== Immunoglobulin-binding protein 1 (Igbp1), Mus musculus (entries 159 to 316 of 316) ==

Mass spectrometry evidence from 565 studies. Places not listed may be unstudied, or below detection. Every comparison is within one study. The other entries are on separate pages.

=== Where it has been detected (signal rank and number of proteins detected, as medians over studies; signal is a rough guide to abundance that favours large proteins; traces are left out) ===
• liver sinusoidal endothelial cells | no. 2600 of 6500 (1 study)
• kidney | no. 2400 of 5800 (19 studies, middle half 2000 to 3100)
• hepatocytes | no. 2000 of 3900 (5 studies, 920 to 4100)
• submandibular gland | no. 2000 of 3900 (1 study)
• activated CD4+ T cells | no. 2200 of 4600 (2 studies, 1900 to 2500)
• bone marrow neutrophils | no. 2100 of 4000 (3 studies, 1600 to 2400)
• RAW264.7 cells (Mus musculus with Streptococcus suis) | no. 1700 of 2800 (1 study)
• pericytes | no. 2300 of 5000 (1 study)
• quadriceps muscle | no. 2200 of 4700 (2 studies, 1800 to 2700)
• retina | no. 2200 of 4600 (8 studies, middle half 1900 to 2600)
• visceral adipose tissue | no. 2600 of 6300 (2 studies, 1400 to 3800)
• cerebral cortex | no. 2700 of 6700 (8 studies, middle half 2000 to 3200)
• cerebellum | no. 2700 of 6500 (4 studies, 2500 to 3100)
• naive CD4+ T cells | no. 2000 of 3500 (2 studies, 1900 to 2000)
• lung adenocarcinoma cells | no. 2500 of 5500 (1 study)
• Hoxb8 progenitor cells | no. 2300 of 4800 (1 study)
• AML cells | no. 2500 of 5600 (1 study)
• B16 cells | no. 2500 of 5600 (1 study)
• splenic red pulp macrophages | no. 2800 of 6400 (1 study)
• lineage-negative bone marrow cells | no. 2200 of 4000 (1 study)
• colon epithelial cells | no. 2800 of 6800 (3 studies, 1600 to 4500)
• bone marrow monocytes | no. 2200 of 4100 (1 study)
• kidney glomerulus | no. 3200 of 8800 (1 study)
• naive CD8+ T cells | no. 2400 of 4700 (2 studies, 2100 to 2600)
• preosteoclasts | no. 2600 of 5600 (1 study)
• cortical neurons (Mus musculus with West Nile virus) | no. 2400 of 4800 (1 study)
• hypothalamus | no. 2800 of 6700 (4 studies, 1900 to 4100)
• bone marrow inflammatory monocytes | no. 2800 of 6700 (1 study)
• gastrocnemius muscle | no. 2400 of 4700 (2 studies, 2200 to 2500)
• peritoneal exudate cells | no. 2400 of 4700 (1 study)
• small intestine | no. 2700 of 6000 (2 studies, 2000 to 3500)
• AML12 cells | no. 2200 of 4100 (3 studies, 2200 to 2600)
• spinal cord | no. 2000 of 3400 (4 studies, 1100 to 2600)
• lung tumor | no. 2600 of 5500 (1 study)
• cortical GFP-negative cells | no. 2200 of 3900 (2 studies, 1800 to 2600)
• T cells | no. 2800 of 6100 (3 studies, 2200 to 3000)
• hematopoietic progenitor cells | no. 2900 of 6600 (1 study)
• blood myeloid cells | no. 2800 of 6000 (1 study)
• brain endothelial cells | no. 2500 of 4900 (4 studies, 1900 to 3000)
• cortex | no. 2900 of 6700 (1 study)
• muscle-tendon junction | no. 2100 of 3400 (1 study)
• neural retina | no. 2800 of 6200 (2 studies, 2600 to 3000)
• marginal zone B cells | no. 2500 of 4900 (1 study)
• ileum | no. 2800 of 6100 (1 study)
• splenic marginal zone B cells | no. 2500 of 4900 (1 study)
• distal colon | no. 2800 of 6000 (1 study)
• testis | no. 3200 of 7800 (4 studies, 1600 to 4900)
• ovary | no. 3000 of 6900 (2 studies, 2900 to 3200)
• nucleus accumbens | no. 2700 of 5400 (1 study)
• proximal colon | no. 2800 of 5900 (1 study)
• hepatoma cells | no. 3400 of 8600 (1 study)
• MEF cells | no. 2700 of 5100 (1 study)
• brain | no. 2900 of 5900 (28 studies, middle half 2500 to 3200)
• back skin | no. 2300 of 3600 (1 study)
• tibialis anterior muscle | no. 2100 of 3000 (1 study)
• spinal cord neural stem cells | no. 2800 of 5400 (1 study)
• subcutaneous adipose tissue | no. 3000 of 6200 (2 studies, 2300 to 3700)
• Pfa1 cells | no. 2400 of 4100 (1 study)
• forebrain excitatory neurons | no. 2600 of 4700 (1 study)
• LLC cells | no. 2800 of 5500 (1 study)
• prefrontal cortex | no. 2900 of 5600 (4 studies, 2400 to 4000)
• astrocytes | no. 3200 of 6800 (2 studies, 2100 to 4400)
• lymph node T cells | no. 3300 of 7000 (1 study)
• gastric epithelial cells | no. 2600 of 4400 (1 study)
• T-cell blasts | no. 2500 of 4100 (1 study)
• hippocampus | no. 3000 of 5700 (18 studies, middle half 2600 to 3200)
• liver endothelial cells | no. 2500 of 4100 (1 study)
• cancer-associated fibroblasts | no. 3000 of 5500 (1 study)
• dentate gyrus | no. 2800 of 4700 (1 study)
• embryo head | no. 3500 of 7400 (1 study)
• spinal cord macrophages | no. 3700 of 8400 (1 study)
• mIMCD-3 cells | no. 2900 of 5100 (2 studies, 2600 to 3200)
• frontal cortex | no. 2700 of 4200 (1 study)
• cortico-hippocampal neurons | no. 2600 of 3800 (1 study)
• MutuDC cells | no. 3400 of 6400 (1 study)
• alveolar macrophages | no. 2700 of 4000 (1 study)
• Neuro-2a cells | no. 3600 of 7200 (2 studies, 3400 to 3800)
• circle of Willis | no. 2700 of 4000 (1 study)
• pancreatic islets | no. 3600 of 7200 (4 studies, 2800 to 4100)
• IMG microglial cells | no. 3800 of 7700 (2 studies, 2800 to 4800)
• striatum | no. 3300 of 5700 (7 studies, 2600 to 4500)
• olfactory bulb | no. 3200 of 5200 (2 studies, 2000 to 4300)
• bone marrow pro/pre-B cells | no. 2900 of 4200 (1 study)
• intestinal epithelial cells | no. 3800 of 7300 (1 study)
• dorsal root ganglion | no. 4000 of 7900 (3 studies, 3400 to 4000)
• C2C12 myotubes | no. 3400 of 5300 (2 studies, 2400 to 4300)
• midbrain | no. 3400 of 5100 (1 study)
• N9 microglia | no. 3900 of 6300 (1 study)
• spermatogonia | no. 4200 of 7300 (1 study)
• colon epithelium (Mus musculus with Citrobacter rodentium) | no. 4000 of 6300 (1 study)
• hippocampal neurons | no. 4300 of 7300 (2 studies, 3800 to 4800)
• primary neurons | no. 4800 of 9200 (1 study)
• cortical astrocytes | no. 4300 of 6500 (1 study)
• thoracic aorta | no. 5400 of 7900 (1 study)

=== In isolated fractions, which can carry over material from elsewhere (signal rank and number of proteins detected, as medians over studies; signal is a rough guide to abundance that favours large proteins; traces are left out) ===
• bone marrow-derived macrophages, phagosomes | no. 530 of 2100 (1 study)
• iKras PDAC cells, OOPS organic phase | no. 750 of 2600 (1 study)
• mesothelial cells, cytosol | no. 1100 of 4200 (1 study)
• liver, post-nuclear supernatant | no. 1100 of 3800 (1 study)
• brain and spinal cord, myelin | no. 1100 of 4400 (1 study)
• bone marrow, cytoplasm | no. 1700 of 7300 (1 study)
• C2C12 cells, cytoplasm | no. 1700 of 6900 (1 study)
• cerebral cortex, cytosol | no. 2300 of 8200 (1 study)
• hippocampus, cytosol | no. 2300 of 7800 (1 study)
• brain microvessels, microvascular fragments | no. 2600 of 9100 (1 study)

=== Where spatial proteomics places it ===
• cytosol | E14TG2a cells
• cytoplasm | liver

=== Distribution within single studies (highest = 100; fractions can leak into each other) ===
• germinal vesicle oocytes 100, metaphase II oocytes 94, 1-cell embryo 94, 2-cell embryo 81, down to blastocyst 15
• 4-cell embryo 100, late 2-cell embryo 100, late 1-cell embryo 92, MII oocytes 89, down to blastocyst 35
• skeletal muscle 100, heart 90, kidney 74, liver 71, down to brain 42
• paw skin 100, sciatic nerve 80, dorsal spinal cord 67, dorsal root ganglion 33
• fractions of neural stem cells: cytosol 100, whole 98, nucleus 29
• fractions of 4T1 cells: 2800 g pellet 100, large extracellular vesicles 78, small extracellular vesicles 76, blebbisomes 31, down to motile vesicles 8

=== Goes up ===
• day 3 vs day 0 of reprogramming, CYLD-deficient — mouse embryonic fibroblasts and early iPSC colonies during reprogramming with Yamanaka factors — 1.7-fold (n=3)
• Yamanaka factor induction (i4F-NES) vs control — cortex of E15.5 mouse embryos — 1.6-fold (n=4)
• Wdr7 knockout vs control sgRNA — post-nuclear supernatant of doxycycline-induced Cas9 mouse embryonic fibroblasts — 1.6-fold (n=4)
• hepatocyte-specific Atg7 knockout vs control — cytoplasmic fraction of livers from 3-month-old C57BL/6 mice — 1.5-fold
• postnatal day 5 vs day 2 — oocytes isolated from mouse ovaries — 2-fold (n=6)
• p300/CBP double knockout (day 5) vs wild type — tibialis anterior skeletal muscle of adult mice — 1.3-fold (n=3)

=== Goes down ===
• blastocyst vs full-grown oocyte — blastocysts from C57BL/6J female x PWK/PhJ male mice, cultured in vitro from 8-cell embryos vs full-grown oocytes of C57BL/6J female mice — 4.2-fold (n=2)
• Compound 27 Elovl1 inhibitor (7 days) vs vehicle — membrane fraction of bone marrow cells from INR leukemic mice co-cultured with bone marrow endothelial cells — 2.5-fold (n=3)
• wild-type C. rodentium-attached cells (6 dpi) vs uninfected — EpCAM+ colonic epithelial cells sorted from distal colon of C57BL/6 mice — 2-fold (n=3)
• CRM12 C. rodentium-attached cells (6 dpi) vs uninfected — EpCAM+ colonic epithelial cells sorted from distal colon of C57BL/6 mice — 2-fold (n=3)
• CYLD-deficient vs wild-type, day 3 of reprogramming — mouse embryonic fibroblasts and early iPSC colonies during reprogramming with Yamanaka factors — 2.4-fold (n=3)
• CYLD-deficient vs wild-type, day 4 of reprogramming — mouse embryonic fibroblasts and early iPSC colonies during reprogramming with Yamanaka factors — 1.8-fold (n=3)
• XO vs XX wild type — female 1.8 XX mouse embryonic stem cells — 1.8-fold (n=6)
• 4 weeks high-fat diet then 4 weeks chow vs 8 weeks regular chow — epididymal visceral white adipose tissue of mice — 2.1-fold (n=5)
• day 4 neutrophils vs day 0 progenitors, control cells — neutrophils differentiated from mouse Hoxb8 cells for 4 days vs mouse Hoxb8 cell-derived progenitors, before differentiation — 1.5-fold (n=3)
• Ndufs4 knockout vs non-targeting control — allograft tumors of mouse melanoma cells grown in C57BL/6 mice — 1.6-fold (n=4)
• RNF185 shRNA knockdown vs empty pLKO vector control — mouse prostate cancer MPC3 cells — 1.6-fold (n=3)

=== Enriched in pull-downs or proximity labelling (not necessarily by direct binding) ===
• astrocyte TurboID pull-down vs tdTomato control pull-down, both PBS-injected — streptavidin pull-downs of biotinylated proteins from cortex of adult mice with astrocyte-specific AAV expression — 11-fold (n=3)
• TH-Cre;Rosa26-TurboID biotinylated-protein pull-down vs wild-type without TurboID — streptavidin pull-downs from brainstem of adult mice — 3.5-fold (n=3)
• TurboID-expressing cells vs untransduced cells, both with biotin and PBS — streptavidin pull-downs of biotinylated proteins from BV-2 mouse microglia expressing TurboID alone vs streptavidin pull-downs of biotinylated proteins from untransduced BV-2 mouse microglia — quantified only in TurboID PBS (n=3)
• ATG7(2) pull-down vs empty vector pull-down — anti-FLAG pull-downs from Atg7 knockout mouse embryonic fibroblasts — 2-fold (n=3)
• biotin-labelled p300 proximity pull-down vs no-biotin control — streptavidin pull-downs from mouse gastruloids expressing a p300 proximity-labelling fusion — 2.5-fold (n=3)
• hydroxylamine-treated vs no-hydroxylamine control, LPS-stimulated cells — acyl-biotin exchange pull-downs from immortalized mouse bone marrow-derived macrophages — 3.2-fold (n=3)
• BirA*-p130Cas proximity labelling vs BirA* alone — streptavidin pull-downs of biotinylated proteins from mouse im-PSC-C2 pancreatic fibroblasts — quantified only in p130Cas bait (n=3)
• PSD-targeted TurboID vs no TurboID — streptavidin pull-downs from somatosensory cortex of Tlx3-Cre mice (layer 5 IT neurons) — quantified only in Tlx3 PSD (n=2)
• PSD-targeted TurboID vs no TurboID — streptavidin pull-downs from somatosensory cortex of Sim1-Cre mice (layer 5 PT neurons) — quantified only in Sim1 PSD (n=2)
• Anxa1-Cre APEX2 pull-down vs Cre-negative control, Lrrk2 G2019S vehicle — streptavidin pull-downs of APEX2-biotinylated proteins from the striatum of adult mice with Anxa1-Cre-targeted dopamine axons — 6.4-fold (n=3)

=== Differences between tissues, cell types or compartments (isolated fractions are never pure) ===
• MoVes vs small EVs — extracellular vesicles from mouse 4T1 breast cancer cells — 8.1-fold lower (n=3)
• MoVes vs large EVs — extracellular vesicles from mouse 4T1 breast cancer cells — 11-fold lower (n=3)
• dorsal spinal cord vs dorsal root ganglia — Mus musculus — 2-fold higher (n=6)
• nuclear extract vs cytosolic fraction — fractions of E14 mouse embryonic stem cells — 3.1-fold lower (n=2)
• kidney vs brain — Mus musculus — 1.4-fold higher (n=2)
• liver vs brain — Mus musculus — 1.5-fold higher (n=2)
• nucleus vs whole cell input — mouse neural stem cells — 3.3-fold lower (n=4)
• nucleus vs cytosol — mouse neural stem cells — 3.3-fold lower (n=4)

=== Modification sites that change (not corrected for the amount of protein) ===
• S291 phosphorylation (Q61249): insulin (100 nM, 10 min) vs no insulin, in dexamethasone-treated cells — mouse 3T3-L1 adipocytes differentiated in culture — 2.6-fold higher (n=4)
• S291 phosphorylation (Q61249): insulin (100 nM, 10 min) vs no insulin, in MPQ-treated cells — mouse 3T3-L1 adipocytes differentiated in culture — quantified only in MPQ insulin (n=4)
• S291 phosphorylation (Q61249): chronic insulin vs untreated, both insulin-stimulated — mouse 3T3-L1 adipocytes differentiated in culture — 1.9-fold lower (n=4)
• S291 phosphorylation (Q61249): antimycin A vs untreated, both insulin-stimulated — mouse 3T3-L1 adipocytes differentiated in culture — 2.1-fold higher (n=4)
• S4 phosphorylation (Q61249): BCNU and auranofin (2 h) vs untreated, both without insulin — 3T3-L1 adipocytes differentiated in culture from fibroblasts — 2.2-fold higher (n=4)
• S4 phosphorylation (Q61249): BCNU and auranofin (2 h) vs untreated, both stimulated with insulin — 3T3-L1 adipocytes differentiated in culture from fibroblasts — 2.2-fold higher (n=4)
• S4 phosphorylation (Q61249): JAK2 V617F vs wild-type JAK2, both untreated — mouse Ba/F3 pro-B cells expressing JAK2 — quantified only in V617F untreated (n=4)
• S4 phosphorylation (Q61249): MEK inhibitor vs DMSO — mouse Ba/F3 pro-B cells expressing JAK2 V617F — quantified only in MEK inhibitor (n=4)
• S4 phosphorylation (Q61249): Ybx1 shRNA knockdown vs non-targeting shRNA — mouse Ba/F3 pro-B cells expressing JAK2 V617F — 1.8-fold lower (n=4)
• S4 phosphorylation (Q61249): Fgfr2 lacking exon 18 overexpression vs GFP — mouse NMuMG mammary epithelial cells stably expressing the indicated construct — 4.7-fold higher (n=4)
• Y260 phosphotyrosine (Q61249): Fgfr2 lacking exon 18 vs full-length Fgfr2 — mouse NMuMG mammary epithelial cells stably expressing the indicated construct — 2.8-fold higher (n=3)